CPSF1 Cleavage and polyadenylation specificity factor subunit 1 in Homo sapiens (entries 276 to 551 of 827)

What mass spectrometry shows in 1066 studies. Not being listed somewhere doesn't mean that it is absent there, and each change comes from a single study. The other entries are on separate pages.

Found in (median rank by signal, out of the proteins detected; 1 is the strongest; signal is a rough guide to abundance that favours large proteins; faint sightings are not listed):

* colorectal cancer organoids: no. 1700 of 6200 (3 studies, 1700 to 1900)
* iPSC-derived endothelial cells: no. 1800 of 6700 (1 study)
* HT-29 cells: no. 1900 of 7100 (6 studies, 1500 to 2500)
* MEG-01 cells: no. 1900 of 7300 (2 studies, 1500 to 2300)
* CaOV3 cells: no. 1600 of 5000 (1 study)
* SW480 cells: no. 1800 of 6700 (8 studies, middle half 1400 to 2300)
* NCI-H23 cells: no. 1600 of 5400 (2 studies, 1400 to 1800)
* Ewing sarcoma xenograft tumors (Homo sapiens with Mus musculus): no. 1700 of 5600 (1 study)
* T47D cells: no. 1600 of 5200 (6 studies, 1300 to 2300)
* HCT116 cells: no. 1600 of 5300 (33 studies, middle half 1400 to 1700)
* OCI-AML3 cells: no. 1500 of 4300 (3 studies, 1000 to 2000)
* NT2-D1 cells: no. 1600 of 4800 (1 study)
* OE33 cells: no. 1500 of 4600 (2 studies, 770 to 2300)
* low-grade serous ovarian cancer cells: no. 1300 of 3400 (1 study)
* brain microvascular endothelial cells: no. 1600 of 4900 (5 studies, 1300 to 2200)
* C-28/I2 cells: no. 1400 of 3800 (1 study)
* HPB-ALL cells: no. 1300 of 3200 (1 study)
* JHOC-5 cells: no. 1900 of 6900 (2 studies, 1400 to 2300)
* P12-ICHIKAWA cells: no. 1300 of 3300 (1 study)
* H1299 cells: no. 1900 of 7300 (3 studies, 1700 to 3800)
* skin fibroblasts: no. 1500 of 4400 (5 studies, 770 to 3100)
* tumor pericytes: no. 1700 of 5600 (1 study)
* soleus muscle: no. 1700 of 5800 (1 study)
* endothelial cells: no. 1500 of 4300 (1 study)
* T-REx-293 cells: no. 1900 of 7100 (2 studies, 1800 to 2100)
* SW480 and SW620 cells: no. 1400 of 3700 (1 study)
* midbrain organoids: no. 1800 of 6300 (1 study)
* pericytes (Homo sapiens with Severe acute respiratory syndrome coronavirus 2): no. 1900 of 6500 (1 study)
* skull: no. 1500 of 4200 (2 studies)
* HaCaT cells: no. 2000 of 7100 (4 studies, 1800 to 2000)
* lymphoma cell lines: no. 2200 of 9100 (1 study)
* skin tumor: no. 1900 of 6500 (1 study)
* HepAD38 cells: no. 1500 of 4400 (1 study)
* thymus: no. 1300 of 3100 (1 study)
* GAMG cells: no. 2000 of 7000 (2 studies, 1800 to 2100)
* BLM cells: no. 2100 of 7700 (1 study)
* WM239A cells: no. 2000 of 7200 (1 study)
* OPM-2 cells: no. 2100 of 8100 (1 study)
* 22Rv1 cells: no. 1800 of 6000 (5 studies, 1300 to 2900)
* EA.hy926 cells: no. 2100 of 7900 (2 studies, 1700 to 2500)
* SUP-T1 cells: no. 1300 of 3100 (1 study)
* HUVEC: no. 1900 of 6500 (5 studies, 1800 to 2800)
* bone marrow plasma cells: no. 1700 of 4900 (2 studies, 740 to 2600)
* iPSC-derived retinal pigment epithelium: no. 2100 of 7600 (1 study)
* tonsil: no. 1700 of 5000 (1 study)
* MOLT-16 cells: no. 1400 of 3400 (1 study)
* induced neurons: no. 1800 of 5900 (5 studies, 440 to 2000)
* QBI-293 cells: no. 2000 of 7000 (1 study)
* HEK293 cells: no. 1900 of 6000 (44 studies, middle half 1400 to 2200)
* pancreatic stellate cells: no. 1600 of 4200 (1 study)
* astrocytes (Homo sapiens with Human immunodeficiency virus 1 with Severe acute respiratory syndrome coronavirus 2): no. 1800 of 5600 (1 study)
* Huh1 cells: no. 1800 of 5900 (2 studies, 780 to 2900)
* HaCaT cells (Homo sapiens with Human alphaherpesvirus 1): no. 1800 of 5800 (1 study)
* Flp-In 293 cells: no. 2100 of 7700 (1 study)
* MCF-7 cells: no. 1700 of 4600 (30 studies, middle half 1400 to 2100)
* CCRF-CEM cells: no. 1500 of 3600 (1 study)
* NCI-H838 cells: no. 1400 of 3100 (1 study)
* BJ-5ta cells: no. 2000 of 6400 (1 study)
* Ramos cells: no. 1600 of 4500 (5 studies, 1200 to 3100)
* diffuse intrinsic pontine glioma cells: no. 1200 of 2600 (1 study)
* OECM-1 cells: no. 2000 of 6700 (1 study)
* breast tumor: no. 1700 of 4600 (5 studies, 1200 to 2600)
* gastric tumor tissue: no. 940 of 1500 (1 study)
* SK-MEL-147 cells: no. 2200 of 8000 (1 study)
* enteroids: no. 2000 of 6300 (1 study)
* HSB-2 cells: no. 1400 of 3300 (1 study)
* UPMD2 cells: no. 1400 of 3200 (1 study)
* skin: no. 1800 of 5200 (3 studies, 1600 to 2900)
* SW1990 cells: no. 2100 of 7000 (1 study)
* glioblastoma cells: no. 2000 of 6400 (5 studies, 1300 to 3900)
* hematopoietic stem cells: no. 1500 of 3500 (1 study)
* valve interstitial cells: no. 2200 of 7600 (1 study)
* NB4 cells: no. 1700 of 4900 (2 studies, 1600 to 1900)
* KARPAS-45 cells: no. 1400 of 3400 (1 study)
* iPSC-derived astrocytes: no. 2100 of 6800 (4 studies, 1100 to 2700)
* bladder cancer cell lines: no. 1700 of 4900 (1 study)
* MRC-5 cells (Homo sapiens with Simian adenovirus Y25 with Severe acute respiratory syndrome coronavirus 2): no. 1900 of 5900 (1 study)
* DAOY cells: no. 1900 of 5900 (2 studies, 1500 to 2300)
* PEER cells: no. 1500 of 3400 (1 study)
* H4 cells: no. 1800 of 5100 (1 study)
* brainstem organoids: no. 1400 of 3000 (1 study)
* Ishikawa cells: no. 2100 of 6800 (1 study)
* iPSC-derived cortical neurons: no. 1900 of 5500 (2 studies, 1500 to 2200)
* H1792 cells: no. 1300 of 2900 (1 study)
* pancreatic islets: no. 1900 of 5800 (2 studies, 1600 to 2200)
* PC-3 and PC-3M cells: no. 1300 of 2600 (1 study)
* 451Lu cells: no. 1600 of 4000 (1 study)
* MCF7 and T47D cells: no. 2200 of 7400 (1 study)
* dentate gyrus: no. 1800 of 4900 (1 study)
* A431 cells: no. 2300 of 7900 (3 studies, 1300 to 2700)
* A375 cells: no. 2000 of 6000 (13 studies, middle half 1500 to 2400)
* SK-N-BE(2) cells: no. 2100 of 6600 (2 studies, 1300 to 2900)
* MDA-MB-231 cells: no. 1800 of 4900 (25 studies, middle half 1500 to 2200)
* iPSC-derived dopaminergic neurons: no. 2400 of 8800 (1 study)
* HPAF-II cells: no. 1800 of 4900 (1 study)
* colon cancer cells: no. 2000 of 6100 (1 study)
* HEK293A cells: no. 1700 of 4400 (1 study)
* BT40 cells: no. 1800 of 4600 (1 study)
* neurons: no. 2000 of 5800 (1 study)
* NCI-H660 cells: no. 2500 of 9500 (1 study)
* 92-1 cells: no. 1400 of 2900 (1 study)
* lung tumor: no. 2000 of 5700 (4 studies, 1900 to 3400)
* A549 cells: no. 2100 of 6500 (23 studies, middle half 1600 to 2400)
* LOUCY cells: no. 1600 of 3600 (1 study)
* HPNE cells: no. 1800 of 4900 (1 study)
* pluripotent stem cells: no. 2000 of 5600 (1 study)
* 2102Ep cells: no. 1500 of 3200 (1 study)
* double-positive cells: no. 2000 of 5800 (1 study)
* MM.1S cells: no. 2000 of 5600 (8 studies, middle half 1700 to 2300)
* ARPE-19 cells: no. 2200 of 6600 (2 studies, 1100 to 3200)
* iPSC-derived neurons: no. 2200 of 6800 (6 studies, 920 to 2800)
* regulatory T cells: no. 1500 of 3100 (1 study)
* gastric tumor tissue immune cells: no. 1100 of 1600 (1 study)
* VL-17A cells: no. 2100 of 6100 (1 study)
* NCI-H2030 cells: no. 2000 of 5600 (2 studies, 1700 to 2300)
* astrocytes (Homo sapiens with Severe acute respiratory syndrome coronavirus 2): no. 2000 of 5600 (1 study)
* Huh7 cells (Homo sapiens with Severe acute respiratory syndrome coronavirus 2): no. 2000 of 5900 (2 studies, 1200 to 2900)
* CD4+ CAR-T cells: no. 1900 of 5100 (1 study)
* neural stem cell spheroids: no. 1400 of 2600 (1 study)
* Panc-1 cells: no. 2200 of 6600 (5 studies, 1700 to 2800)
* fibroblasts (Homo sapiens with human cytomegalovirus): no. 2200 of 6600 (1 study)
* NBL-S cells: no. 1700 of 3900 (1 study)
* granulosa cells: no. 1800 of 4600 (3 studies, 1700 to 2400)
* organotypic epidermis: no. 2200 of 6700 (1 study)
* RCC4 cells: no. 2200 of 6300 (1 study)
* CD3+ T cells: no. 1500 of 3100 (1 study)
* nasal mucosa: no. 1700 of 4000 (1 study)
* pancreatic duct-like organoids: no. 2000 of 5200 (2 studies, 1700 to 2200)
* epidermal keratinocytes: no. 1600 of 3400 (2 studies, 800 to 2400)
* induced regulatory T cells: no. 1600 of 3500 (1 study)
* prostate tumor orthograft (Homo sapiens with Mus musculus): no. 1500 of 3000 (1 study)
* dermis: no. 1400 of 2500 (2 studies, 950 to 1800)
* MRC-5 cells: no. 2100 of 5900 (1 study)
* KURAMOCHI cells: no. 2000 of 5100 (1 study)
* patient-derived tumoroids: no. 2300 of 6600 (1 study)
* conventional CD4+ T cells: no. 1500 of 3000 (1 study)
* induced hepatocytes: no. 2100 of 5900 (1 study)
* LM3 cells: no. 2000 of 5300 (1 study)
* imBMEP-A cells: no. 1700 of 3500 (1 study)
* PEO1 cells: no. 2200 of 6300 (1 study)
* CD8+ T cells: no. 1400 of 2500 (2 studies, 1200 to 1600)
* MCF7-TR cells: no. 1600 of 3100 (1 study)
* HSC-6 cells: no. 1600 of 3200 (1 study)
* activated CD4+ T cells: no. 1600 of 3400 (1 study)
* cultured breast cell line: no. 2300 of 6900 (1 study)
* lung: no. 2100 of 5300 (6 studies, 950 to 3900)
* BxPC-3 cells: no. 1600 of 3400 (2 studies, 1600 to 1700)
* monocytes: no. 1400 of 2300 (1 study)
* HFFF2 cells: no. 2300 of 6700 (1 study)
* NCH82 cells: no. 1500 of 2600 (1 study)
* DKFZ-BT40 cells: no. 2200 of 5600 (1 study)
* skull bone marrow: no. 1900 of 4300 (1 study)
* KM12C cells: no. 2400 of 6800 (1 study)
* A1847 cells: no. 1900 of 4400 (1 study)
* HD-MB03 cells: no. 1900 of 4300 (2 studies, 1600 to 2200)
* OV81.2 cells: no. 2400 of 7200 (1 study)
* craniopharyngioma: no. 1700 of 3600 (1 study)
* glioblastoma stem cells: no. 1600 of 2900 (2 studies, 1200 to 2000)
* Patu-T cells: no. 1500 of 2800 (1 study)
* HFF-1 cells (Homo sapiens with Human betaherpesvirus 5): no. 2100 of 5100 (1 study)
* HFFF-TERT fibroblasts (Homo sapiens with Vaccinia virus): no. 2400 of 6900 (2 studies, 1700 to 3100)
* esophagus: no. 2200 of 5900 (2 studies, 1900 to 2600)
* hepatic stellate cells: no. 2300 of 6400 (1 study)
* HFF-1 cells: no. 2100 of 5400 (3 studies, 2000 to 2600)
* MD55A3 cells: no. 2600 of 7700 (1 study)
* CuFi-5 cells: no. 1800 of 3700 (1 study)
* THP-1 macrophages: no. 2100 of 5200 (6 studies, 1800 to 3000)
* colon goblet cells: no. 2400 of 6800 (1 study)
* kidney organoids: no. 1800 of 3800 (2 studies, 1400 to 2200)
* iPSC-derived astrocytes (Homo sapiens with JC polyomavirus): no. 2600 of 7600 (1 study)
* LN-229 cells: no. 1600 of 2900 (1 study)
* NCI-H1975 cells: no. 2200 of 5500 (2 studies, 1500 to 2900)
* CHLA-266 cells: no. 1500 of 2700 (1 study)
* A375R cells: no. 2200 of 5600 (1 study)
* hepatocytes: no. 2100 of 5100 (3 studies, 1900 to 2400)
* MUTZ-3 cells: no. 1900 of 4200 (1 study)
* Capan-2 cells: no. 2100 of 4900 (1 study)
* intrahepatic cholangiocarcinoma cell lines: no. 1500 of 2700 (1 study)
* HFFF-TERT fibroblasts: no. 2500 of 6900 (2 studies, 1800 to 3200)
* ovarian tumor: no. 2500 of 7300 (3 studies, 1900 to 3500)
* HFFF-TERT fibroblasts (Homo sapiens with human cytomegalovirus): no. 2300 of 5800 (1 study)
* pluripotent stem cell-derived neurons: no. 1900 of 4100 (1 study)
* iPSC-derived macrophages: no. 2500 of 7200 (2 studies, 2200 to 2900)
* MNT-1 cells: no. 2300 of 5800 (2 studies, 2200 to 2300)
* leukemic stem/progenitor cells: no. 2700 of 7800 (1 study)
* mature monocyte-derived dendritic cells (Homo sapiens with human herpesvirus 1): no. 1800 of 3800 (1 study)
* LS174T cells: no. 2100 of 4700 (2 studies, 1900 to 2200)
* T cells: no. 1800 of 3700 (7 studies, 1200 to 2400)
* cancer-associated fibroblasts: no. 2500 of 6700 (2 studies, 2400 to 2500)
* UPMM3 cells: no. 1700 of 3200 (1 study)
* low-density neutrophils: no. 1700 of 3200 (1 study)
* iPSC-derived myoblasts: no. 2300 of 5700 (1 study)
* skeletal muscle fibers: no. 1600 of 2700 (2 studies, 1200 to 2000)
* mobilized peripheral blood CD34+ cells: no. 2800 of 8300 (1 study)
* blastocyst: no. 2300 of 5800 (1 study)
* LNCaP cells: no. 2400 of 6000 (7 studies, 740 to 3300)
* H1688 cells: no. 1400 of 2200 (1 study)
* pancreas: no. 2400 of 6300 (2 studies, 1600 to 3300)
* DKFZ-BT66 cells: no. 2300 of 5700 (1 study)
* breast: no. 2500 of 6600 (2 studies, 1700 to 3300)
* pelvis bone marrow: no. 2300 of 5500 (1 study)
* HK-2 cells: no. 2100 of 4600 (2 studies, 1200 to 3000)
* cortical organoids: no. 2200 of 4900 (4 studies, 1800 to 2600)
* dermal fibroblasts: no. 2400 of 6200 (4 studies, 2100 to 3700)
* AGS cells: no. 2200 of 5300 (3 studies, 1900 to 2500)
* KM12SM cells: no. 2500 of 6700 (1 study)
* EGI-1 cells: no. 2400 of 5800 (1 study)
* HMy2.C1R cells: no. 2700 of 7700 (1 study)
* frontal lobe: no. 1700 of 3000 (1 study)
* cardiac organoids: no. 2300 of 5200 (2 studies, 2000 to 2600)
* 3D bone model: no. 1800 of 3300 (1 study)
* N/TERT keratinocytes: no. 2200 of 4700 (1 study)
* metastatic pancreatic ductal adenocarcinoma tumor: no. 2700 of 7000 (1 study)
* A549 cells (Homo sapiens with Severe acute respiratory syndrome coronavirus 2): no. 2400 of 5500 (2 studies)
* SK-MEL-239 cells: no. 2200 of 4700 (1 study)
* mammary epithelial and breast cancer cell lines: no. 2100 of 4300 (1 study)
* cholangiocytes: no. 2800 of 7500 (1 study)
* liver spheroids: no. 2500 of 5900 (1 study)
* liver metastasis: no. 2700 of 7000 (1 study)
* AMO-1 cells: no. 2300 of 5300 (1 study)
* SK-MEL-2 cells: no. 2600 of 6600 (1 study)
* exocrine pancreas: no. 2500 of 5800 (2 studies, 2300 to 2600)
* NCI-H292 cells: no. 2500 of 6000 (1 study)
* SiHa cells (Homo sapiens with Human papillomavirus type 16): no. 2000 of 3900 (1 study)
* AC16 cells: no. 2600 of 6500 (2 studies, 2300 to 2900)
* nasal epithelium ALI culture (Homo sapiens with Severe acute respiratory syndrome coronavirus 2): no. 2100 of 4300 (1 study)
* nasal epithelium ALI culture: no. 2200 of 4300 (1 study)
* KMS-34 cells: no. 2300 of 4700 (1 study)
* kidney tubulointerstitium: no. 2700 of 6800 (1 study)
* BE(2)-C cells: no. 2900 of 7400 (1 study)
* HEL cells: no. 2500 of 5500 (1 study)
* vertebra bone marrow: no. 2500 of 5400 (1 study)
* jejunal enteroids: no. 2800 of 6700 (1 study)
* intermediate monocytes: no. 2200 of 4100 (1 study)
* astrocytes: no. 2300 of 4800 (2 studies, 2000 to 2700)
* epithelial cells: no. 1800 of 2900 (1 study)
* trophoblast stem cells: no. 2400 of 5200 (2 studies, 1900 to 3000)
* brain endothelial cells: no. 3100 of 8500 (1 study)
* aortic endothelial cells: no. 3200 of 8600 (1 study)
* head and neck squamous cell carcinoma tumor: no. 3300 of 9200 (1 study)
* blood neutrophils: no. 2300 of 4500 (3 studies, 2000 to 2600)
* Caki-2 cells: no. 2000 of 3300 (1 study)
* teratoma: no. 2000 of 3400 (1 study)
* LPS141 cells: no. 2800 of 6600 (1 study)
* endothelial colony forming cells: no. 3100 of 8300 (1 study)
* retinal pigment epithelium: no. 2900 of 7100 (1 study)
* SK-N-SH cells: no. 2000 of 3300 (1 study)
* keratinocytes: no. 2200 of 4300 (3 studies, 1600 to 3300)
* neutrophils: no. 1800 of 2900 (3 studies, 1700 to 3100)
* WPMY-1 cells: no. 1900 of 3100 (1 study)
* RPTEC/TERT1 cells: no. 2200 of 4000 (1 study)
* HEK293 Flp-In cells: no. 3200 of 8400 (1 study)
* melanoma: no. 3000 of 7300 (3 studies, 1800 to 3200)
* ECRF24 cells: no. 2000 of 3300 (1 study)
* aortic smooth muscle cells: no. 2500 of 5300 (1 study)
* H1944 cells: no. 1800 of 2700 (1 study)
* Expi293F cells: no. 2000 of 3400 (1 study)
* 143B cells: no. 2300 of 4500 (1 study)
* DU145 cells: no. 2800 of 6200 (2 studies, 2300 to 3200)
* dermal lymphatic endothelial cells: no. 2400 of 4600 (1 study)
* C3A cells: no. 2100 of 3400 (1 study)
* DLD-1 cells: no. 2200 of 3800 (9 studies, middle half 1800 to 2300)
* SK-N-SH cells (Homo sapiens with Japanese encephalitis virus): no. 2000 of 3200 (1 study)
* prostate cancer organoids: no. 3000 of 7100 (1 study)
* HBEC3-KT cells: no. 2400 of 4600 (1 study)
* monocyte-derived macrophages: no. 2700 of 5800 (5 studies, 1400 to 4000)
* brain organoids (Homo sapiens with Oropouche virus): no. 2600 of 5200 (1 study)
* IMR-32 cells: no. 2000 of 3200 (1 study)
* HGEK-16 gingival keratinocytes (Homo sapiens with Aggregatibacter aphrophilus with Aggregatibacter actinomycetemcomitans): no. 2000 of 3300 (1 study)
* fibroblastic foci: no. 1800 of 2700 (1 study)
* MFM223 and MDA-MB-231 cells: no. 3000 of 6900 (1 study)
* synovial membrane: no. 3000 of 7000 (1 study)
* adrenal gland: no. 3000 of 6900 (2 studies, 2400 to 3500)
* SCC-25 cells: no. 2000 of 3300 (1 study)
* bronchial epithelial cells (Homo sapiens with Severe acute respiratory syndrome-related coronavirus): no. 2600 of 5400 (1 study)
* skin-derived mast cells: no. 2300 of 4100 (1 study)